**Rattus norvegicus TATA-box binding protein associated factor 4 (Taf4)**

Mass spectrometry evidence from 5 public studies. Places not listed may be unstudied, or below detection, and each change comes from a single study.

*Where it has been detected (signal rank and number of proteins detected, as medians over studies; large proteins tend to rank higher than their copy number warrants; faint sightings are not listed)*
- INS-1E cells [rank 2900 of 10000 (1 study)]
- R28 cells [rank 1900 of 4200 (1 study)]
- thymus [rank 2100 of 3800 (1 study)]
- heart primordium [rank 3500 of 7200 (1 study)]
- primitive heart tube [rank 3900 of 7100 (1 study)]

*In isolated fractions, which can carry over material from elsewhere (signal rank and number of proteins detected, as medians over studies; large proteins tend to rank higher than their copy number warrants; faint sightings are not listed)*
- INS-1E cells, nucleus [rank 1500 of 9300 (1 study)]
- INS-1E cells, membranes [rank 1600 of 9300 (1 study)]

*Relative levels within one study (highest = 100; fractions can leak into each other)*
- fractions of INS-1E cells: nucleus 100, membranes 63, whole 29, cytoplasm 9

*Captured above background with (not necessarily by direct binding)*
- anti-AKAP2 immunoprecipitations from primary rat cardiac fibroblasts; AKAP2 immunoprecipitation vs control IgG: quantified only in AKAP2 IP (n=3)

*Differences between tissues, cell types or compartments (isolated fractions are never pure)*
- Rattus norvegicus INS-1E cells; cytoplasm vs total lysate: 4.9× lower (n=3)
- Rattus norvegicus INS-1E cells; membrane fraction vs total lysate: 1.7× higher (n=3)
- Rattus norvegicus INS-1E cells; nucleus vs total lysate: 3.1× higher (n=3)